**Mtus1 Microtubule-associated tumor suppressor 1 homolog in Rattus norvegicus**

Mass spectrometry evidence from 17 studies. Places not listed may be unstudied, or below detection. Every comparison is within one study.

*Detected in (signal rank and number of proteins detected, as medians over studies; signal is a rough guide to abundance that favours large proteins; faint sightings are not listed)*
  primitive heart tube — #1300 of 7100 (1 study)
  prostate — #1500 of 3900 (1 study)
  heart — #2000 of 4200 (5 studies, 570 to 2900)
  RCS cells — #2000 of 3400 (1 study)
  right ventricle — #2600 of 5300 (1 study)
  liver — #2300 of 4100 (5 studies, 2100 to 3200)
  left ventricle — #2800 of 5400 (1 study)
  left atrium — #2900 of 5600 (1 study)
  right atrium — #3000 of 5700 (1 study)
  trigeminal ganglion — #2800 of 4800 (1 study)
  kidney — #5100 of 7600 (2 studies, 4800 to 5300)

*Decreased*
  Rbm20 knockout vs wild type [ventricular heart tissue of 3-week-old rats]: 2.2-fold (n=8)
  Tbx18 transduction vs GFP transduction [neonatal rat ventricular myocytes in culture]: 1.5-fold (n=5)